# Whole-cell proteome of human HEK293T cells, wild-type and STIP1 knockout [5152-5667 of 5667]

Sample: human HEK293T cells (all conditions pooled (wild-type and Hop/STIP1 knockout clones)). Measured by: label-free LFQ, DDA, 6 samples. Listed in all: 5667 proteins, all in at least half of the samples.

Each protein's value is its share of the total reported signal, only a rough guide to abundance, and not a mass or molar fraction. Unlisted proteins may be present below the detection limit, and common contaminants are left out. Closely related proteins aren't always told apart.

INO80: 2.8 ppm, seen in 5 of 6; COMMD10: 2.8 ppm; L3MBTL2: 2.8 ppm; MALT1: 2.8 ppm, seen in 5 of 6; MED10: 2.8 ppm; RALGAPA1: 2.8 ppm; NRBF2: 2.8 ppm, seen in 5 of 6; MKRN1: 2.8 ppm, seen in 5 of 6; TBC1D2B: 2.8 ppm; RNF5: 2.8 ppm; POGK: 2.8 ppm, seen in 4 of 6.
PTP4A1: 2.7 ppm, seen in 4 of 6; PWWP2A: 2.7 ppm, seen in 4 of 6; INTS15: 2.7 ppm, seen in 5 of 6; BLOC1S4: 2.7 ppm, seen in 4 of 6; CDT1: 2.7 ppm; AHNAK2: 2.7 ppm, seen in 4 of 6; IPO13: 2.7 ppm, seen in 5 of 6; SLBP: 2.7 ppm, seen in 4 of 6; AMOTL1: 2.7 ppm, seen in 4 of 6; MSRA: 2.7 ppm, seen in 5 of 6; PBX3: 2.7 ppm, seen in 5 of 6.
YBEY: 2.7 ppm; CLK3: 2.7 ppm, seen in 5 of 6; SLC37A4: 2.7 ppm; NEURL4: 2.7 ppm; NCOA7: 2.7 ppm; FAM177A1: 2.7 ppm, seen in 4 of 6; KDM5B: 2.7 ppm, seen in 5 of 6; ARHGEF18: 2.7 ppm; DVL1: 2.7 ppm; DVL3: 2.7 ppm, seen in 5 of 6; ACAP2: 2.7 ppm, seen in 5 of 6.
RAB3A: 2.7 ppm; COMMD5: 2.7 ppm, seen in 4 of 6; TTF1: 2.7 ppm, seen in 5 of 6; FOXF2: 2.6 ppm, seen in 4 of 6; INO80E: 2.6 ppm; ARHGAP21: 2.6 ppm, seen in 5 of 6; DCTN5: 2.6 ppm, seen in 4 of 6; AFF4: 2.6 ppm; ZNF614: 2.6 ppm; CASKIN2: 2.6 ppm, seen in 5 of 6; ARL13B: 2.6 ppm.
DCAF6: 2.6 ppm; BRWD3: 2.6 ppm; PROCR: 2.6 ppm, seen in 3 of 6; SDK2: 2.6 ppm, seen in 5 of 6; CARMIL1: 2.6 ppm, seen in 5 of 6; FIGNL1: 2.6 ppm, seen in 5 of 6; UGT8: 2.6 ppm, seen in 5 of 6; TIMM17A: 2.6 ppm, seen in 4 of 6; PRNP: 2.6 ppm, seen in 4 of 6; UBR1: 2.6 ppm; UBXN8: 2.6 ppm, seen in 5 of 6.
LMOD1: 2.6 ppm; CEP135: 2.6 ppm, seen in 5 of 6; ANKRD27: 2.6 ppm, seen in 5 of 6; MRTFA: 2.6 ppm; DROSHA: 2.6 ppm, seen in 5 of 6; PBXIP1: 2.6 ppm, seen in 4 of 6; CLCN7: 2.6 ppm, seen in 3 of 6; RSPRY1: 2.6 ppm, seen in 3 of 6; YAF2: 2.6 ppm; TPPP3: 2.6 ppm, seen in 4 of 6; SLC27A2: 2.5 ppm, seen in 5 of 6.
BTD: 2.5 ppm, seen in 4 of 6; ARHGAP11A: 2.5 ppm, seen in 4 of 6; BAG1: 2.5 ppm, seen in 3 of 6; DFFB: 2.5 ppm, seen in 3 of 6; RCOR2: 2.5 ppm; LPCAT4: 2.5 ppm, seen in 3 of 6; KLF3: 2.5 ppm, seen in 5 of 6; CSPG4: 2.5 ppm, seen in 4 of 6; STX16: 2.5 ppm; DTNBP1: 2.5 ppm, seen in 4 of 6; JMJD4: 2.5 ppm.
HAUS5: 2.5 ppm; ICE1: 2.5 ppm; LAMB2: 2.5 ppm, seen in 4 of 6; PTPN12: 2.5 ppm, seen in 4 of 6; TSC22D2: 2.5 ppm; TCP11L1: 2.5 ppm, seen in 4 of 6; SLC5A3: 2.5 ppm, seen in 3 of 6; ACBD5: 2.5 ppm, seen in 4 of 6; JAGN1: 2.5 ppm, seen in 3 of 6; COG6: 2.5 ppm, seen in 3 of 6; STAT2: 2.5 ppm, seen in 4 of 6.
SMYD3: 2.5 ppm, seen in 5 of 6; NRP1: 2.4 ppm, seen in 5 of 6; SRSF12: 2.4 ppm, seen in 3 of 6; ZNF655: 2.4 ppm; METTL2B: 2.4 ppm, seen in 4 of 6; ARHGEF6: 2.4 ppm; RABEP2: 2.4 ppm, seen in 4 of 6; ZBTB24: 2.4 ppm, seen in 5 of 6; PHKA2: 2.4 ppm, seen in 4 of 6; WNK3: 2.4 ppm, seen in 4 of 6; RAB24: 2.4 ppm, seen in 5 of 6.
HDAC3: 2.4 ppm, seen in 5 of 6; ZMIZ2: 2.4 ppm; TRIM65: 2.4 ppm, seen in 4 of 6; ZMYND11: 2.4 ppm, seen in 4 of 6; USP54: 2.4 ppm, seen in 5 of 6; CASP8: 2.4 ppm, seen in 5 of 6; CNOT8: 2.4 ppm, seen in 5 of 6; PANX1: 2.4 ppm; ARL10: 2.4 ppm; UBN1: 2.4 ppm; KXD1: 2.4 ppm, seen in 5 of 6.
DUS2: 2.4 ppm; RILPL1: 2.4 ppm, seen in 5 of 6; EPC2: 2.3 ppm; SUV39H1: 2.3 ppm, seen in 4 of 6; MYO9B: 2.3 ppm; GRAMD1A: 2.3 ppm, seen in 5 of 6; C1orf21: 2.3 ppm; NFKB2: 2.3 ppm, seen in 4 of 6; PUDP: 2.3 ppm, seen in 4 of 6; MLLT1: 2.3 ppm, seen in 3 of 6; MED30: 2.3 ppm, seen in 4 of 6.
AGRN: 2.3 ppm, seen in 5 of 6; CENPQ: 2.3 ppm, seen in 3 of 6; TATDN2: 2.3 ppm; FAM83D: 2.3 ppm; SIPA1L3: 2.3 ppm; NKIRAS2: 2.3 ppm, seen in 4 of 6; DIS3L2: 2.3 ppm, seen in 5 of 6; STK25: 2.3 ppm; TANGO6: 2.3 ppm; TTC33: 2.3 ppm, seen in 4 of 6; FAM120B: 2.3 ppm, seen in 5 of 6.
DSCC1: 2.2 ppm, seen in 4 of 6; PEX16: 2.2 ppm; TMEM106B: 2.2 ppm, seen in 5 of 6; JADE3: 2.2 ppm; WRAP73: 2.2 ppm, seen in 4 of 6; HOXC9: 2.2 ppm, seen in 4 of 6; WDCP: 2.2 ppm, seen in 5 of 6; SLC30A6: 2.2 ppm, seen in 5 of 6; WDR47: 2.2 ppm; MED21: 2.2 ppm; UBA52: 2.2 ppm.
GALT: 2.2 ppm, seen in 4 of 6; TTC7B: 2.2 ppm, seen in 3 of 6; PHYH: 2.2 ppm; AP2S1: 2.2 ppm, seen in 3 of 6; GLCCI1: 2.2 ppm, seen in 4 of 6; BPGM: 2.2 ppm, seen in 4 of 6; CSNK1D: 2.2 ppm, seen in 3 of 6; TBC1D5: 2.2 ppm; SH3BP1: 2.2 ppm, seen in 5 of 6; TUT1: 2.2 ppm, seen in 4 of 6; PRKAA1: 2.2 ppm, seen in 3 of 6.
PRKAG1: 2.2 ppm, seen in 3 of 6; MIS18BP1: 2.2 ppm, seen in 3 of 6; NFATC1: 2.2 ppm, seen in 4 of 6; ALG11: 2.2 ppm, seen in 4 of 6; MT-CO3: 2.2 ppm; APBB1: 2.2 ppm, seen in 3 of 6; GATAD1: 2.1 ppm, seen in 4 of 6; ITGB3BP: 2.1 ppm, seen in 4 of 6; DNMBP: 2.1 ppm; JUND: 2.1 ppm, seen in 4 of 6; CLSPN: 2.1 ppm.
GAB1: 2.1 ppm; PIBF1: 2.1 ppm, seen in 4 of 6; TRAF6: 2.1 ppm, seen in 5 of 6; RPS6KB2: 2.1 ppm, seen in 5 of 6; FLRT3: 2.1 ppm, seen in 4 of 6; KANK1: 2.1 ppm, seen in 5 of 6; ZBTB34: 2.1 ppm, seen in 3 of 6; PRKAB2: 2.1 ppm, seen in 3 of 6; LZTR1: 2.1 ppm; CNTN1: 2.1 ppm; USF1: 2.1 ppm, seen in 4 of 6.
BCL10: 2.1 ppm, seen in 4 of 6; NR2C1: 2.1 ppm, seen in 5 of 6; D2HGDH: 2.1 ppm; NPHP3: 2.1 ppm, seen in 5 of 6; DNAH10: 2.1 ppm, seen in 3 of 6; ADGRE5: 2.1 ppm, seen in 4 of 6; WIPF1: 2.1 ppm; AACS: 2.1 ppm, seen in 5 of 6; ARMC10: 2.1 ppm, seen in 4 of 6; SNTB1: 2.1 ppm, seen in 3 of 6; PDE8A: 2 ppm, seen in 4 of 6.
GCSH: 2 ppm, seen in 4 of 6; ANAPC10: 2 ppm, seen in 3 of 6; FBXO3: 2 ppm, seen in 3 of 6; NEDD4L: 2 ppm, seen in 4 of 6; PDSS1: 2 ppm, seen in 3 of 6; DYNLT3: 2 ppm, seen in 3 of 6; ANXA1: 2 ppm; JARID2: 2 ppm; CWF19L2: 2 ppm, seen in 4 of 6; SMG5: 2 ppm; AMBRA1: 2 ppm, seen in 4 of 6.
ABHD16A: 1.9 ppm, seen in 4 of 6; ABLIM1: 1.9 ppm, seen in 5 of 6; MIB1: 1.9 ppm, seen in 5 of 6; MTO1: 1.9 ppm, seen in 3 of 6; APAF1: 1.9 ppm, seen in 4 of 6; TMEM131: 1.9 ppm, seen in 4 of 6; HSPA12B: 1.9 ppm, seen in 4 of 6; TMEM259: 1.9 ppm, seen in 4 of 6; LPCAT3: 1.9 ppm; CRYBG3: 1.9 ppm, seen in 4 of 6; HUS1: 1.9 ppm, seen in 5 of 6.
FER: 1.9 ppm, seen in 3 of 6; ZNF280D: 1.9 ppm, seen in 5 of 6; CHD2: 1.9 ppm; GPR180: 1.9 ppm, seen in 3 of 6; P3H4: 1.9 ppm, seen in 4 of 6; CASP8AP2: 1.9 ppm; NCR3LG1: 1.9 ppm, seen in 3 of 6; NOS1AP: 1.9 ppm, seen in 4 of 6; MT-ND1: 1.9 ppm, seen in 3 of 6; MZT2A/MZT2B: 1.9 ppm, seen in 3 of 6; ZNF3: 1.9 ppm, seen in 5 of 6.
N4BP2: 1.9 ppm, seen in 3 of 6; MTMR14: 1.9 ppm, seen in 5 of 6; JPH1: 1.9 ppm, seen in 3 of 6; ERBB2: 1.8 ppm, seen in 3 of 6; RFXAP: 1.8 ppm, seen in 5 of 6; LCP1: 1.8 ppm, seen in 3 of 6; SOWAHA: 1.8 ppm, seen in 5 of 6; PARL: 1.8 ppm, seen in 4 of 6; ELP5: 1.8 ppm, seen in 3 of 6; CALCOCO2: 1.8 ppm, seen in 5 of 6; ZNF444: 1.8 ppm.
VTI1A: 1.8 ppm, seen in 3 of 6; RBMXL1: 1.8 ppm; H1-6: 1.8 ppm, seen in 5 of 6; ARHGEF26: 1.8 ppm; CDC42SE2: 1.8 ppm, seen in 4 of 6; ACOX3: 1.8 ppm, seen in 5 of 6; SLC39A11: 1.8 ppm, seen in 5 of 6; IL17RA: 1.8 ppm, seen in 4 of 6; MT-ND5: 1.8 ppm, seen in 5 of 6; INPP4A: 1.8 ppm, seen in 4 of 6; ANKRD39: 1.8 ppm, seen in 5 of 6.
MDK: 1.8 ppm, seen in 4 of 6; DNAAF2: 1.8 ppm, seen in 3 of 6; MLXIPL: 1.8 ppm, seen in 4 of 6; FAM53C: 1.8 ppm, seen in 5 of 6; CCNH: 1.8 ppm, seen in 4 of 6; SIN3B: 1.8 ppm, seen in 4 of 6; CMIP: 1.8 ppm, seen in 3 of 6; TSC1: 1.7 ppm, seen in 4 of 6; PUS7L: 1.7 ppm, seen in 5 of 6; TDRD3: 1.7 ppm; RDH10: 1.7 ppm, seen in 5 of 6.
BRCA2: 1.7 ppm, seen in 3 of 6; NFIC: 1.7 ppm, seen in 4 of 6; ERICH5: 1.7 ppm, seen in 3 of 6; JAK1: 1.7 ppm, seen in 3 of 6; FBLIM1: 1.7 ppm, seen in 3 of 6; EAPP: 1.7 ppm, seen in 4 of 6; TADA2B: 1.7 ppm, seen in 4 of 6; FBXO11: 1.7 ppm, seen in 4 of 6; WDR62: 1.7 ppm; RFK: 1.7 ppm, seen in 3 of 6; LSR: 1.7 ppm, seen in 3 of 6.
EBF3/EBF1: 1.7 ppm, seen in 4 of 6; RFX7: 1.7 ppm; ZKSCAN7: 1.7 ppm; BRPF3: 1.7 ppm, seen in 3 of 6; C1orf198: 1.7 ppm, seen in 5 of 6; MMS22L: 1.7 ppm, seen in 3 of 6; ADNP2: 1.7 ppm, seen in 4 of 6; GALNS: 1.7 ppm, seen in 4 of 6; TRAPPC13: 1.7 ppm, seen in 4 of 6; ZNF646: 1.6 ppm; NR3C1: 1.6 ppm, seen in 3 of 6.
SOS1: 1.6 ppm; GFER: 1.6 ppm, seen in 3 of 6; ADAM15: 1.6 ppm, seen in 4 of 6; ZEB2: 1.6 ppm, seen in 5 of 6; GABARAP/GABARAPL1: 1.6 ppm, seen in 3 of 6; SLC7A6OS: 1.6 ppm, seen in 4 of 6; RNF34: 1.6 ppm; SP4: 1.6 ppm, seen in 4 of 6; TWSG1: 1.6 ppm, seen in 4 of 6; ABHD17B: 1.6 ppm, seen in 5 of 6; ABAT: 1.6 ppm, seen in 3 of 6.
FLCN: 1.6 ppm, seen in 4 of 6; SUDS3: 1.6 ppm, seen in 3 of 6; JCAD: 1.6 ppm, seen in 4 of 6; ABCC5: 1.6 ppm, seen in 5 of 6; HDAC6: 1.6 ppm, seen in 4 of 6; STARD3NL: 1.6 ppm, seen in 3 of 6; FMNL3: 1.5 ppm, seen in 5 of 6; TAB2: 1.5 ppm, seen in 3 of 6; PCDH9: 1.5 ppm, seen in 3 of 6; NAA20: 1.5 ppm, seen in 3 of 6; KDM3A: 1.5 ppm, seen in 5 of 6.
FAM234A: 1.5 ppm, seen in 3 of 6; PKN3: 1.5 ppm, seen in 4 of 6; PGM2L1: 1.5 ppm, seen in 4 of 6; METTL17: 1.5 ppm, seen in 3 of 6; MCRIP2: 1.5 ppm, seen in 3 of 6; STBD1: 1.5 ppm, seen in 4 of 6; PDP2: 1.5 ppm, seen in 4 of 6; DAB2: 1.5 ppm, seen in 3 of 6; ESCO1: 1.5 ppm; IFT25: 1.5 ppm, seen in 4 of 6; ZYG11B: 1.5 ppm, seen in 4 of 6.
SIPA1: 1.5 ppm, seen in 4 of 6; ATP7B: 1.5 ppm, seen in 4 of 6; AKT2: 1.5 ppm, seen in 3 of 6; TAFAZZIN: 1.5 ppm, seen in 5 of 6; SP2: 1.5 ppm, seen in 5 of 6; CCNB2: 1.5 ppm, seen in 3 of 6; EVL: 1.5 ppm, seen in 5 of 6; FUOM: 1.5 ppm, seen in 3 of 6; ZDHHC13: 1.5 ppm, seen in 4 of 6; ZNF800: 1.5 ppm, seen in 3 of 6; ASB6: 1.5 ppm, seen in 4 of 6.
CNPY4: 1.5 ppm, seen in 3 of 6; TADA2A: 1.5 ppm, seen in 5 of 6; POU3F2: 1.5 ppm, seen in 3 of 6; UNC5B: 1.5 ppm, seen in 5 of 6; THEM4: 1.5 ppm, seen in 3 of 6; MED18: 1.4 ppm, seen in 3 of 6; ZFYVE1: 1.4 ppm, seen in 5 of 6; NUDT8: 1.4 ppm, seen in 3 of 6; CELSR2: 1.4 ppm, seen in 3 of 6; ATM: 1.4 ppm, seen in 3 of 6; TRUB2: 1.4 ppm, seen in 5 of 6.
CTU1: 1.4 ppm, seen in 4 of 6; RBFA: 1.4 ppm, seen in 4 of 6; GOLM2: 1.4 ppm, seen in 3 of 6; APBB2: 1.4 ppm, seen in 3 of 6; TLN2: 1.4 ppm, seen in 3 of 6; PPP1R13L: 1.4 ppm, seen in 3 of 6; PHF12: 1.4 ppm, seen in 3 of 6; TRAF7: 1.4 ppm, seen in 4 of 6; ASAP1: 1.4 ppm, seen in 4 of 6; TEX2: 1.4 ppm; ZNF205: 1.4 ppm, seen in 5 of 6.
GPATCH11: 1.4 ppm, seen in 3 of 6; LRRC41: 1.4 ppm, seen in 5 of 6; ANKRD16: 1.3 ppm, seen in 4 of 6; NCBP2AS2: 1.3 ppm, seen in 3 of 6; WASHC2C: 1.3 ppm, seen in 3 of 6; NOVA1: 1.3 ppm; FRMD6: 1.3 ppm; POMGNT2: 1.3 ppm, seen in 4 of 6; ASXL2: 1.3 ppm; RAB12: 1.3 ppm, seen in 3 of 6; VANGL2: 1.3 ppm, seen in 4 of 6.
MRNIP: 1.3 ppm, seen in 3 of 6; FNBP1L: 1.3 ppm, seen in 3 of 6; FBRSL1: 1.3 ppm, seen in 4 of 6; ALKBH7: 1.3 ppm, seen in 3 of 6; ACTR3B/ACTR3C: 1.3 ppm, seen in 4 of 6; TBX1: 1.3 ppm, seen in 4 of 6; PALD1: 1.3 ppm; LARP1B: 1.3 ppm, seen in 4 of 6; PHF20L1: 1.3 ppm; VEZT: 1.2 ppm, seen in 3 of 6; CEP290: 1.2 ppm, seen in 3 of 6.
ICE2: 1.2 ppm, seen in 3 of 6; CDC25C: 1.2 ppm, seen in 3 of 6; MGRN1: 1.2 ppm, seen in 3 of 6; AP5Z1: 1.2 ppm, seen in 4 of 6; BRF1: 1.2 ppm, seen in 5 of 6; NCOR2: 1.2 ppm, seen in 4 of 6; GRB10: 1.2 ppm, seen in 3 of 6; RSAD1: 1.2 ppm, seen in 4 of 6; ZFAND2B: 1.2 ppm, seen in 4 of 6; MELTF: 1.2 ppm, seen in 3 of 6; PPTC7: 1.2 ppm, seen in 4 of 6.
CLK2: 1.2 ppm, seen in 4 of 6; PAN3: 1.2 ppm, seen in 3 of 6; CRTC1: 1.2 ppm, seen in 3 of 6; PTPN2: 1.2 ppm, seen in 4 of 6; CHKA: 1.2 ppm, seen in 3 of 6; NKX2-5: 1.2 ppm, seen in 3 of 6; CORO1A: 1.1 ppm, seen in 4 of 6; Mgu: 1.1 ppm, seen in 3 of 6; TMEM39B: 1.1 ppm, seen in 3 of 6; TCEAL8: 1.1 ppm, seen in 3 of 6; GTF2H5: 1.1 ppm, seen in 3 of 6.
ALKBH8: 1.1 ppm, seen in 3 of 6; PDZD8: 1.1 ppm, seen in 3 of 6; CBX6: 1.1 ppm, seen in 4 of 6; SIL1: 1.1 ppm, seen in 3 of 6; OPTN: 1.1 ppm, seen in 4 of 6; BRWD1: 1.1 ppm, seen in 5 of 6; ZFP36L2: 1.1 ppm, seen in 3 of 6; ITPRIP: 1.1 ppm, seen in 3 of 6; EDEM3: 1.1 ppm, seen in 4 of 6; ATG13: 1.1 ppm, seen in 5 of 6; CAVIN1: 1.1 ppm, seen in 4 of 6.
SERGEF: 1.1 ppm, seen in 3 of 6; HOMER2: 1.1 ppm, seen in 4 of 6; EMC9: 1.1 ppm, seen in 3 of 6; ATR: 1.1 ppm, seen in 3 of 6; FOXP2: 1.1 ppm, seen in 3 of 6; TRADD: 1.1 ppm, seen in 3 of 6; MAN1A2: 1.1 ppm, seen in 3 of 6; SELENOS: 1.1 ppm, seen in 3 of 6; BARD1: 1.1 ppm, seen in 4 of 6; CIC: 1.1 ppm, seen in 3 of 6; COA5: 1.1 ppm, seen in 3 of 6.
ZFYVE9: 1.1 ppm, seen in 3 of 6; GID4: 1.1 ppm, seen in 4 of 6; MED13: 1 ppm, seen in 5 of 6; NOTCH1: 1 ppm, seen in 3 of 6; MIGA1: 1 ppm, seen in 3 of 6; RHOB: 1 ppm, seen in 3 of 6; CENPI: 1 ppm, seen in 4 of 6; ZBTB9: 1 ppm, seen in 5 of 6; FAM120C: 1 ppm, seen in 3 of 6; INPP1: 1 ppm, seen in 3 of 6; MTHFR: 0.99 ppm, seen in 4 of 6.
NOTCH3: 0.98 ppm, seen in 3 of 6; LAMA5: 0.96 ppm, seen in 4 of 6; SMTN: 0.96 ppm, seen in 3 of 6; CCDC28A: 0.96 ppm, seen in 3 of 6; ABL1: 0.96 ppm, seen in 3 of 6; RPS6KA5: 0.96 ppm, seen in 4 of 6; EPHA7: 0.95 ppm, seen in 3 of 6; ITGA1: 0.94 ppm, seen in 3 of 6; KIAA0930: 0.93 ppm, seen in 3 of 6; REL: 0.93 ppm, seen in 3 of 6; DTL: 0.93 ppm, seen in 3 of 6.
RIPK2: 0.92 ppm, seen in 3 of 6; RNF14: 0.92 ppm, seen in 3 of 6; THAP12: 0.92 ppm, seen in 3 of 6; ARHGAP12: 0.91 ppm, seen in 3 of 6; GZF1: 0.9 ppm, seen in 4 of 6; MARK1: 0.9 ppm, seen in 3 of 6; LLGL2: 0.9 ppm; SNCG: 0.89 ppm, seen in 3 of 6; FBN2: 0.89 ppm, seen in 3 of 6; TIAM1: 0.89 ppm, seen in 4 of 6; VIPAS39: 0.89 ppm, seen in 3 of 6.
SPRYD4: 0.88 ppm, seen in 3 of 6; TANC1: 0.88 ppm, seen in 3 of 6; TRAPPC6B: 0.87 ppm, seen in 3 of 6; GLRX2: 0.87 ppm, seen in 3 of 6; RHBDD1: 0.87 ppm, seen in 3 of 6; CDR2: 0.86 ppm, seen in 3 of 6; RMND1: 0.84 ppm, seen in 3 of 6; E4F1: 0.84 ppm, seen in 3 of 6; H6PD: 0.84 ppm, seen in 3 of 6; SLX4: 0.83 ppm, seen in 5 of 6; MTMR6: 0.82 ppm, seen in 3 of 6.
AHDC1: 0.82 ppm, seen in 3 of 6; ZDHHC20: 0.82 ppm, seen in 3 of 6; MTRF1L: 0.82 ppm, seen in 3 of 6; CCDC85B: 0.81 ppm, seen in 4 of 6; ZNF696: 0.81 ppm, seen in 3 of 6; ABRAXAS1: 0.8 ppm, seen in 3 of 6; JADE1: 0.8 ppm, seen in 4 of 6; CENPT: 0.8 ppm, seen in 3 of 6; PPP3CB: 0.78 ppm, seen in 3 of 6; POLR3GL: 0.78 ppm, seen in 4 of 6; ZSCAN26: 0.77 ppm, seen in 4 of 6.
ZBTB43: 0.77 ppm, seen in 4 of 6; ANKRD11: 0.76 ppm, seen in 3 of 6; ZNF8: 0.76 ppm, seen in 4 of 6; PRDM10: 0.76 ppm, seen in 3 of 6; HOXA11: 0.75 ppm, seen in 3 of 6; SSX2IP: 0.75 ppm, seen in 3 of 6; ACSS2: 0.75 ppm, seen in 3 of 6; MAN2A1: 0.74 ppm, seen in 3 of 6; FNTB: 0.73 ppm, seen in 3 of 6; PKIB: 0.73 ppm, seen in 3 of 6; CACHD1: 0.72 ppm, seen in 3 of 6.
TRIM9: 0.7 ppm, seen in 3 of 6; INPP5K: 0.7 ppm, seen in 3 of 6; PHAF1: 0.7 ppm, seen in 3 of 6; BRIP1: 0.69 ppm, seen in 3 of 6; TTC13: 0.67 ppm, seen in 3 of 6; SIX2: 0.67 ppm, seen in 4 of 6; R3HDM4: 0.67 ppm, seen in 3 of 6; IP6K1: 0.67 ppm, seen in 3 of 6; VSNL1: 0.66 ppm, seen in 3 of 6; CWC25: 0.65 ppm, seen in 3 of 6; LIN37: 0.65 ppm, seen in 3 of 6.
ZXDC: 0.65 ppm, seen in 3 of 6; TRIO: 0.64 ppm, seen in 4 of 6; HACD2: 0.64 ppm, seen in 4 of 6; TXNDC16: 0.63 ppm, seen in 3 of 6; FREM2: 0.62 ppm, seen in 3 of 6; MITD1: 0.61 ppm, seen in 3 of 6; SH3KBP1: 0.6 ppm, seen in 4 of 6; COLEC12: 0.59 ppm, seen in 3 of 6; IFIT5: 0.59 ppm, seen in 3 of 6; IFT46: 0.59 ppm, seen in 3 of 6; HLCS: 0.59 ppm, seen in 3 of 6.
PIGG: 0.58 ppm, seen in 3 of 6; MTSS2: 0.58 ppm, seen in 3 of 6; ZNF142: 0.58 ppm, seen in 3 of 6; ATP11B: 0.58 ppm, seen in 3 of 6; ZSCAN21: 0.53 ppm, seen in 3 of 6; TDG: 0.52 ppm, seen in 3 of 6; COBL: 0.51 ppm, seen in 4 of 6; ZFTRAF1: 0.5 ppm, seen in 4 of 6; PPP1R9A: 0.49 ppm, seen in 3 of 6; PHLDB2: 0.47 ppm, seen in 3 of 6; CACUL1: 0.42 ppm, seen in 3 of 6.
MTBP: 0.42 ppm, seen in 3 of 6; ZFP37: 0.38 ppm, seen in 4 of 6; MLLT6: 0.37 ppm, seen in 4 of 6; PCYOX1L: 0.36 ppm, seen in 3 of 6; ZNF317: 0.34 ppm, seen in 4 of 6; RBAK: 0.32 ppm, seen in 3 of 6; NAA80: 0.29 ppm, seen in 3 of 6; ING1: 0.26 ppm, seen in 4 of 6; ROR2: 0.24 ppm, seen in 3 of 6; ZBTB1: 0.14 ppm.